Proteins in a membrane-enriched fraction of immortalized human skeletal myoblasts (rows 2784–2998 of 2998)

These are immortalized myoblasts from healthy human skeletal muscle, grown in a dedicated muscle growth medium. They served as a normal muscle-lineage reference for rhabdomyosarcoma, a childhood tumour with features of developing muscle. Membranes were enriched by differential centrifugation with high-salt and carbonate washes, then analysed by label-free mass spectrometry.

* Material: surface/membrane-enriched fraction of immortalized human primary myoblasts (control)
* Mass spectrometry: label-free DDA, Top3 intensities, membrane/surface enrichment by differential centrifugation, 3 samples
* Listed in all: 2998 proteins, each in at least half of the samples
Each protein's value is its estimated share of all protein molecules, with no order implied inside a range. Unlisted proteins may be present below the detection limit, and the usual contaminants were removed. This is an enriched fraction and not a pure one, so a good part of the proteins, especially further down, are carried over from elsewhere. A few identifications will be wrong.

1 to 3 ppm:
* ABRAXAS2 (BRISC complex subunit Abraxas 2) [Q15018]	usual location: cytoplasm and nucleus
* ACOX1 (Peroxisomal acyl-coenzyme A oxidase 1) [Q15067]	usual location: peroxisome
* ADISSP (Adipose-secreted signaling protein) [Q9GZN8]	usual location: secreted
* AIDA (Axin interactor, dorsalization-associated protein) [Q96BJ3]
* AP5S1 (AP-5 complex subunit sigma-1) [Q9NUS5]	usual location: cytoplasm and cytosol
* APBB2 (Amyloid beta precursor protein binding family B member 2) [Q92870]	usual location: endoplasmic reticulum and Golgi
* ARAP1 (Arf-GAP with Rho-GAP domain, ANK repeat and PH domain-containing protein 1) [Q96P48]	usual location: cytoplasm and Golgi
* ARHGAP4 (Rho GTPase-activating protein 4) [P98171]	usual location: cytoplasm
* ARID1A (AT-rich interactive domain-containing protein 1A) [O14497]	usual location: nucleus
* ARL6IP6 (ADP-ribosylation factor-like protein 6-interacting protein 6) [Q8N6S5]	usual location: nucleus
* ARPC1A (Actin-related protein 2/3 complex subunit 1A) [Q92747]	usual location: cytoplasm and cytoskeleton
* ATP5F1D (ATP synthase F(1) complex subunit delta, mitochondrial) [P30049]	usual location: mitochondrion
* BLVRB (Flavin reductase (NADPH)) [P30043]	usual location: cytoplasm
* BOLA2 (BolA-like protein 2) [Q9H3K6]	usual location: cytoplasm and nucleus
* BRCC3 (Lys-63-specific deubiquitinase BRCC36) [P46736]	usual location: nucleus and cytoplasm
* BSCL2 (Seipin) [Q96G97]	usual location: endoplasmic reticulum and lipid droplet
* CAMK2G (Calcium/calmodulin-dependent protein kinase type II subunit gamma) [Q13555]	usual location: sarcoplasmic reticulum membrane
* CD320 (CD320 antigen) [Q9NPF0]	usual location: cell membrane
* CDC73 (Parafibromin) [Q6P1J9]	usual location: nucleus
* CDV3 (Protein CDV3 homolog) [Q9UKY7]	usual location: cytoplasm
* COMMD2 (COMM domain-containing protein 2) [Q86X83]	usual location: cytoplasm
* COMMD8 (COMM domain-containing protein 8) [Q9NX08]	usual location: cytoplasm and nucleus
* CPNE2 (Copine-2) [Q96FN4]	usual location: cytoplasm and nucleus
* CSGALNACT2 (Chondroitin sulfate N-acetylgalactosaminyltransferase 2) [Q8N6G5]	usual location: Golgi
* CST3 (Cystatin-C) [P01034]	usual location: secreted
* CTTNBP2NL (CTTNBP2 N-terminal-like protein) [Q9P2B4]	usual location: cell projection and lamellipodium
* CUL7 (Cullin-7) [Q14999]	usual location: cytoplasm and cytoskeleton
* CYP20A1 (Cytochrome P450 20A1) [Q6UW02]	usual location: membrane
* DBI (Acyl-CoA-binding protein) [P07108]	usual location: endoplasmic reticulum and Golgi
* DCTN3 (Dynactin subunit 3) [O75935]	usual location: cytoplasm and cytoskeleton
* DIDO1 (Death-inducer obliterator 1) [Q9BTC0]	usual location: cytoplasm and nucleus
* DIP2B (Disco-interacting protein 2 homolog B) [Q9P265]	usual location: cell projection and dendrite
* DOCK9 (Dedicator of cytokinesis protein 9) [Q9BZ29]	usual location: endomembrane system
* DPY30 (Protein dpy-30 homolog) [Q9C005]	usual location: nucleus and Golgi
* ECH1 (Delta(3,5)-Delta(2,4)-dienoyl-CoA isomerase, mitochondrial) [Q13011]	usual location: mitochondrion and peroxisome
* EDF1 (Endothelial differentiation-related factor 1) [O60869]	usual location: cytoplasm and nucleus
* EIF1 (Eukaryotic translation initiation factor 1) [P41567]	usual location: cytoplasm
* ENAH (Protein enabled homolog) [Q8N8S7]	usual location: cytoplasm and cytoskeleton
* EPS15 (Epidermal growth factor receptor substrate 15) [P42566]	usual location: cytoplasm and cell membrane
* ETFB (Electron transfer flavoprotein subunit beta) [P38117]	usual location: mitochondrion
* FAM177A1 (Protein FAM177A1) [Q8N128]
* FAM241B (Protein FAM241B) [Q96D05]	usual location: membrane
* GPX1 (Glutathione peroxidase 1) [P07203]	usual location: cytoplasm and mitochondrion
* GSPT1/GSPT2 (Eukaryotic peptide chain release factor GTP-binding subunit ERF3A) [P15170]
* H1-10 (Histone H1.10) [Q92522]	usual location: nucleus and chromosome
* HCFC1 (Host cell factor 1) [P51610]	usual location: cytoplasm and nucleus
* HPRT1 (Hypoxanthine-guanine phosphoribosyltransferase) [P00492]	usual location: cytoplasm
* IDH2 (Isocitrate dehydrogenase [NADP], mitochondrial) [P48735]	usual location: mitochondrion
* IWS1 (Protein IWS1 homolog) [Q96ST2]	usual location: nucleus
* KIF13B (Kinesin-like protein KIF13B) [Q9NQT8]	usual location: cytoplasm and cytoskeleton
* KPNA4 (Importin subunit alpha-3) [O00629]	usual location: cytoplasm and nucleus
* LDLRAD3 (Low-density lipoprotein receptor class A domain-containing protein 3) [Q86YD5]	usual location: cell membrane
* LRRC17 (Leucine-rich repeat-containing protein 17) [Q8N6Y2]	usual location: secreted and extracellular space
* LSM5 (U6 snRNA-associated Sm-like protein LSm5) [Q9Y4Y9]	usual location: nucleus
* MIA2 (Melanoma inhibitory activity protein 2) [Q96PC5]	usual location: endoplasmic reticulum
* MOSPD2 (Motile sperm domain-containing protein 2) [Q8NHP6]	usual location: endoplasmic reticulum
* MPG (DNA-3-methyladenine glycosylase) [P29372]	usual location: cytoplasm and mitochondrion
* MRPL28 (Large ribosomal subunit protein bL28m) [Q13084]	usual location: mitochondrion
* MRPS23 (Small ribosomal subunit protein mS23) [Q9Y3D9]	usual location: mitochondrion
* MRPS26 (Small ribosomal subunit protein mS26) [Q9BYN8]	usual location: mitochondrion
* MRPS33 (Small ribosomal subunit protein mS33) [Q9Y291]	usual location: mitochondrion
* MRPS7 (Small ribosomal subunit protein uS7m) [Q9Y2R9]	usual location: mitochondrion
* MSH2 (DNA mismatch repair protein Msh2) [P43246]	usual location: nucleus and chromosome
* MYPN (Myopalladin) [Q86TC9]	usual location: cytoplasm and nucleus
* NDUFAF2 (NADH dehydrogenase [ubiquinone] 1 alpha subcomplex assembly factor 2) [Q8N183]	usual location: mitochondrion
* NDUFS3 (NADH dehydrogenase [ubiquinone] iron-sulfur protein 3, mitochondrial) [O75489]	usual location: mitochondrion
* NUP160 (Nuclear pore complex protein Nup160) [Q12769]	usual location: nucleus and nuclear pore complex
* NUTF2 (Nuclear transport factor 2) [P61970]	usual location: cytoplasm and cytosol
* NXN (Nucleoredoxin) [Q6DKJ4]	usual location: cytoplasm and cytosol
* OGFRL1 (Opioid growth factor receptor-like protein 1) [Q5TC84]
* ORMDL2 (ORM1-like protein 2) [Q53FV1]	usual location: endoplasmic reticulum
* OTUD4 (OTU domain-containing protein 4) [Q01804]	usual location: cytoplasm and nucleus
* PCCA (Propionyl-CoA carboxylase alpha chain, mitochondrial) [P05165]	usual location: mitochondrion
* PCDH7 (Protocadherin-7) [O60245]	usual location: cell membrane
* PCDHB13 (Protocadherin beta-13) [Q9Y5F0]	usual location: cell membrane
* PDHB (Pyruvate dehydrogenase E1 component subunit beta, mitochondrial) [P11177]	usual location: mitochondrion
* PEA15 (Astrocytic phosphoprotein PEA-15) [Q15121]	usual location: cytoplasm
* PKP1 (Plakophilin-1) [Q13835]	usual location: cell junction and desmosome
* PLAAT3 (Phospholipase A and acyltransferase 3) [P53816]	usual location: cell membrane and cytoplasm
* POP4 (Ribonuclease P protein subunit p29) [O95707]	usual location: nucleus and nucleolus
* PPIG (Peptidyl-prolyl cis-trans isomerase G) [Q13427]	usual location: nucleus
* PPP4R1 (Serine/threonine-protein phosphatase 4 regulatory subunit 1) [Q8TF05]
* PRKCD (Protein kinase C delta type) [Q05655]	usual location: cytoplasm and perinuclear region
* PTPMT1 (Phosphatidylglycerophosphatase and protein-tyrosine phosphatase 1) [Q8WUK0]	usual location: mitochondrion
* PYCR1 (Pyrroline-5-carboxylate reductase 1, mitochondrial) [P32322]	usual location: mitochondrion
* RAB15 (Ras-related protein Rab-15) [P59190]	usual location: cell membrane
* RABEP1 (Rab GTPase-binding effector protein 1) [Q15276]	usual location: cytoplasm and early endosome
* RANBP1 (Ran-specific GTPase-activating protein) [P43487]
* RANBP6 (Ran-binding protein 6) [O60518]	usual location: cytoplasm and nucleus
* RASAL2 (Ras GTPase-activating protein nGAP) [Q9UJF2]
* RBM10 (RNA-binding protein 10) [P98175]	usual location: nucleus
* ROBO1 (Roundabout homolog 1) [Q9Y6N7]	usual location: cell membrane and cell projection
* SAMD4A (Protein Smaug homolog 1) [Q9UPU9]	usual location: cytoplasm and cell projection
* SCAMP5 (Secretory carrier-associated membrane protein 5) [Q8TAC9]	usual location: cell membrane and Golgi
* SIN3A (Paired amphipathic helix protein Sin3a) [Q96ST3]	usual location: nucleus and nucleolus
* SLAIN2 (SLAIN motif-containing protein 2) [Q9P270]	usual location: cytoplasm and cytoskeleton
* SLC1A3 (Excitatory amino acid transporter 1) [P43003]	usual location: cell membrane
* SLC26A11 (Sodium-independent sulfate anion transporter) [Q86WA9]	usual location: cell membrane and lysosome
* SLC38A6 (Solute carrier family 38 member 6) [Q8IZM9]	usual location: cell membrane and synapse
* SLC5A6 (Sodium-dependent multivitamin transporter) [Q9Y289]	usual location: cell membrane and apical cell membrane
* SLC6A8 (Sodium- and chloride-dependent creatine transporter 1) [P48029]	usual location: cell membrane and apical cell membrane
* SLFN12L (Schlafen family member 12-like) [Q6IEE8]	usual location: membrane
* SMARCD1 (SWI/SNF-related matrix-associated actin-dependent regulator of chromatin subfamily D member 1) [Q96GM5]	usual location: nucleus
* SMPD4 (Sphingomyelin phosphodiesterase 4) [Q9NXE4]	usual location: endoplasmic reticulum and Golgi
* SNN (Stannin) [O75324]	usual location: mitochondrion
* SNX18 (Sorting nexin-18) [Q96RF0]	usual location: endomembrane system and endosome membrane
* SON (Protein SON) [P18583]	usual location: nucleus
* SPG7 (Mitochondrial inner membrane m-AAA protease component paraplegin) [Q9UQ90]	usual location: mitochondrion
* SRGAP2/SRGAP2B (SLIT-ROBO Rho GTPase-activating protein 2) [O75044]	usual location: cell membrane and cell projection
* SRPK1 (SRSF protein kinase 1) [Q96SB4]	usual location: cytoplasm and nucleus
* SSPN (Sarcospan) [Q14714]	usual location: cell membrane and sarcolemma
* SUPT4H1 (Transcription elongation factor SPT4) [P63272]	usual location: nucleus
* SYNE2 (Nesprin-2) [Q8WXH0]	usual location: nucleus and sarcoplasmic reticulum membrane
* TMEM35B (Transmembrane protein 35B) [Q8NCS4]	usual location: membrane
* TRAF2 (TNF receptor-associated factor 2) [Q12933]	usual location: cytoplasm
* TRIM13 (E3 ubiquitin-protein ligase TRIM13) [O60858]	usual location: endoplasmic reticulum
* TRIP10 (Cdc42-interacting protein 4) [Q15642]	usual location: cytoplasm and cytoskeleton
* TRMT61A (tRNA (adenine(58)-N(1))-methyltransferase catalytic subunit TRMT61A) [Q96FX7]	usual location: nucleus
* TSEN34 (tRNA-splicing endonuclease subunit Sen34) [Q9BSV6]	usual location: nucleus and nucleolus
* UBE2O ((E3-independent) E2 ubiquitin-conjugating enzyme) [Q9C0C9]	usual location: cytoplasm and nucleus
* WDR13 (WD repeat-containing protein 13) [Q9H1Z4]	usual location: nucleus
* WDR37 (WD repeat-containing protein 37) [Q9Y2I8]	usual location: cytoplasm and nucleus
* WDR7 (WD repeat-containing protein 7) [Q9Y4E6]
* ZFP91 (E3 ubiquitin-protein ligase ZFP91) [Q96JP5]	usual location: nucleus
* ZRANB2 (Zinc finger Ran-binding domain-containing protein 2) [O95218]	usual location: nucleus

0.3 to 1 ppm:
* ADRM1 (Proteasomal ubiquitin receptor ADRM1) [Q16186]	usual location: cytoplasm and nucleus
* AKT1S1 (Proline-rich AKT1 substrate 1) [Q96B36]	usual location: cytoplasm and cytosol
* APH1A (Gamma-secretase subunit APH-1A) [Q96BI3]	usual location: endoplasmic reticulum and Golgi
* ARL5B (ADP-ribosylation factor-like protein 5B) [Q96KC2]
* ARV1 (Protein ARV1) [Q9H2C2]	usual location: endoplasmic reticulum
* BORCS8 (BLOC-1-related complex subunit 8) [Q96FH0]	usual location: lysosome
* C1orf21 (Uncharacterized protein C1orf21) [Q9H246]
* CETN2 (Centrin-2) [P41208]	usual location: cytoplasm and cytoskeleton
* CFAP410 (Cilia- and flagella-associated protein 410) [O43822]	usual location: mitochondrion and cytoplasm
* CHRAC1 (Chromatin accessibility complex protein 1) [Q9NRG0]	usual location: nucleus
* CHRNG (Acetylcholine receptor subunit gamma) [P07510]	usual location: postsynaptic cell membrane and cell membrane
* COMMD6 (COMM domain-containing protein 6) [Q7Z4G1]	usual location: nucleus and cytoplasm
* CYCS (Cytochrome c) [P99999]	usual location: mitochondrion
* DBR1 (Lariat debranching enzyme) [Q9UK59]	usual location: nucleus
* DDX31 (ATP-dependent DNA helicase DDX31) [Q9H8H2]	usual location: nucleus and nucleolus
* DDX47 (Probable ATP-dependent RNA helicase DDX47) [Q9H0S4]	usual location: nucleus and nucleolus
* DESI2 (Deubiquitinase DESI2) [Q9BSY9]	usual location: cytoplasm
* DHRS13 (Dehydrogenase/reductase SDR family member 13) [Q6UX07]	usual location: secreted
* EHBP1L1 (EH domain-binding protein 1-like protein 1) [Q8N3D4]	usual location: endosome
* EIF2A (Eukaryotic translation initiation factor 2A) [Q9BY44]
* FHL2 (Four and a half LIM domains protein 2) [Q14192]	usual location: cytoplasm and nucleus
* FRMD4B (FERM domain-containing protein 4B) [Q9Y2L6]	usual location: cytoplasm and cytoskeleton
* FSTL1 (Follistatin-related protein 1) [Q12841]	usual location: secreted
* FXR2 (RNA-binding protein FXR2) [P51116]	usual location: cytoplasm and cytoplasmic ribonucleoprotein granule
* GATAD2A (Transcriptional repressor p66-alpha) [Q86YP4]	usual location: nucleus and chromosome
* GMFB (Glia maturation factor beta) [P60983]
* HSPB2 (Heat shock protein beta-2) [Q16082]	usual location: cytoplasm and nucleus
* JAG1 (Protein jagged-1) [P78504]	usual location: membrane and cell membrane
* LRP5 (Low-density lipoprotein receptor-related protein 5) [O75197]	usual location: membrane and endoplasmic reticulum
* LRP8 (Low-density lipoprotein receptor-related protein 8) [Q14114]	usual location: cell membrane and secreted
* LRRFIP1 (Leucine-rich repeat flightless-interacting protein 1) [Q32MZ4]	usual location: nucleus and cytoplasm
* MAP1LC3C (Microtubule-associated protein 1 light chain 3 gamma) [Q9BXW4]	usual location: cytoplasmic vesicle and autophagosome membrane
* MAP4K5 (Mitogen-activated protein kinase kinase kinase kinase 5) [Q9Y4K4]	usual location: cytoplasm
* MBD3 (Methyl-CpG-binding domain protein 3) [O95983]	usual location: nucleus and chromosome
* METTL26 (Methyltransferase-like 26) [Q96S19]
* MRPL33 (Large ribosomal subunit protein bL33m) [O75394]	usual location: mitochondrion
* MRPS28 (Small ribosomal subunit protein bS1m) [Q9Y2Q9]	usual location: mitochondrion
* MTX2 (Metaxin-2) [O75431]	usual location: mitochondrion
* NABP2 (SOSS complex subunit B1) [Q9BQ15]	usual location: nucleus
* NEXN (Nexilin) [Q0ZGT2]	usual location: cytoplasm and cytoskeleton
* NOL7 (U3 small nucleolar RNA-associated protein NOL7) [Q9UMY1]	usual location: nucleus and nucleolus
* NUDCD2 (NudC domain-containing protein 2) [Q8WVJ2]	usual location: chromosome and centromere
* NUDT16L1 (Tudor-interacting repair regulator protein) [Q9BRJ7]	usual location: nucleus
* NUP214 (Nuclear pore complex protein Nup214) [P35658]	usual location: nucleus and nuclear pore complex
* OSBPL9 (Oxysterol-binding protein-related protein 9) [Q96SU4]	usual location: late endosome membrane and Golgi
* PAFAH1B1 (Platelet-activating factor acetylhydrolase IB subunit beta) [P43034]	usual location: cytoplasm and cytoskeleton
* PCMT1 (Protein-L-isoaspartate(D-aspartate) O-methyltransferase) [P22061]	usual location: cytoplasm and cytosol
* PIP4K2C (Phosphatidylinositol 5-phosphate 4-kinase type-2 gamma) [Q8TBX8]	usual location: endoplasmic reticulum and cytoplasm
* POM121C (Nuclear envelope pore membrane protein POM 121C) [A8CG34]	usual location: nucleus and nuclear pore complex
* PPIH (Peptidyl-prolyl cis-trans isomerase H) [O43447]	usual location: nucleus and cytoplasm
* PRPF31 (U4/U6 small nuclear ribonucleoprotein Prp31) [Q8WWY3]	usual location: nucleus and cajal body
* PUM1 (Pumilio homolog 1) [Q14671]	usual location: cytoplasm and p-body
* RALGPS2 (Ras-specific guanine nucleotide-releasing factor RalGPS2) [Q86X27]	usual location: cytoplasm and cell membrane
* RBM12 (RNA-binding protein 12) [Q9NTZ6]	usual location: nucleus
* RNF214 (RING finger protein 214) [Q8ND24]
* RNF40 (E3 ubiquitin-protein ligase BRE1B) [O75150]	usual location: nucleus
* SAMHD1 (Deoxynucleoside triphosphate triphosphohydrolase SAMHD1) [Q9Y3Z3]	usual location: nucleus and chromosome
* SDHC (Succinate dehydrogenase cytochrome b560 subunit, mitochondrial) [Q99643]	usual location: mitochondrion
* SIRT2 (NAD-dependent protein deacetylase sirtuin-2) [Q8IXJ6]	usual location: nucleus and cytoplasm
* SMARCB1 (SWI/SNF-related matrix-associated actin-dependent regulator of chromatin subfamily B member 1) [Q12824]	usual location: nucleus
* SNF8 (Vacuolar-sorting protein SNF8) [Q96H20]	usual location: cytoplasm and endosome membrane
* SNX2 (Sorting nexin-2) [O60749]	usual location: early endosome membrane and cell projection
* SSBP1 (Single-stranded DNA-binding protein, mitochondrial) [Q04837]	usual location: mitochondrion
* SURF1 (Surfeit locus protein 1) [Q15526]	usual location: mitochondrion
* TADA1 (Transcriptional adapter 1) [Q96BN2]	usual location: nucleus
* TBCB (Tubulin-folding cofactor B) [Q99426]	usual location: cytoplasm and cytoskeleton
* TCAF2 (TRPM8 channel-associated factor 2) [A6NFQ2]	usual location: cell membrane
* TEAD2/TEAD1/TEAD4/… (Transcriptional enhancer factor TEF-4) [Q15562]	usual location: nucleus
* THOC1 (THO complex subunit 1) [Q96FV9]	usual location: nucleus and nucleoplasm
* TMEM134 (Transmembrane protein 134) [Q9H6X4]	usual location: membrane and cytoplasm
* TNC (Tenascin) [P24821]	usual location: secreted and extracellular space
* TTC28 (Tetratricopeptide repeat protein 28) [Q96AY4]	usual location: cytoplasm and cytoskeleton
* TWF1 (Twinfilin-1) [Q12792]	usual location: cytoplasm and cytoskeleton
* TXNDC17 (Thioredoxin domain-containing protein 17) [Q9BRA2]	usual location: cytoplasm
* UBTF (Nucleolar transcription factor 1) [P17480]	usual location: nucleus and nucleolus
* UGGT2 (UDP-glucose:glycoprotein glucosyltransferase 2) [Q9NYU1]	usual location: endoplasmic reticulum
* WDR5 (WD repeat-containing protein 5) [P61964]	usual location: nucleus
* XPNPEP1 (Xaa-Pro aminopeptidase 1) [Q9NQW7]	usual location: cytoplasm and cytosol
* ZDHHC12 (Palmitoyltransferase ZDHHC12) [Q96GR4]	usual location: Golgi and endoplasmic reticulum

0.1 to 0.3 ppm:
* ADAM15 (Disintegrin and metalloproteinase domain-containing protein 15) [Q13444]	usual location: endomembrane system and cell junction
* DTX3L (E3 ubiquitin-protein ligase DTX3L) [Q8TDB6]	usual location: cytoplasm and nucleus
* GEMIN2 (Gem-associated protein 2) [O14893]	usual location: nucleus and gem
* GLYR1 (Cytokine-like nuclear factor N-PAC) [Q49A26]	usual location: nucleus and chromosome
* HMGA2 (High mobility group protein HMGI-C) [P52926]	usual location: nucleus
* KIF2A (Kinesin-like protein KIF2A) [O00139]	usual location: cytoplasm and cytoskeleton
* MYL6B (Myosin light chain 6B) [P14649]
* NAF1 (H/ACA ribonucleoprotein complex non-core subunit NAF1) [Q96HR8]	usual location: cytoplasm and nucleus
* NAGK (N-acetyl-D-glucosamine kinase) [Q9UJ70]
* RPA3 (Replication protein A 14 kDa subunit) [P35244]	usual location: nucleus
* TRIR (Telomerase RNA component interacting RNase) [Q9BQ61]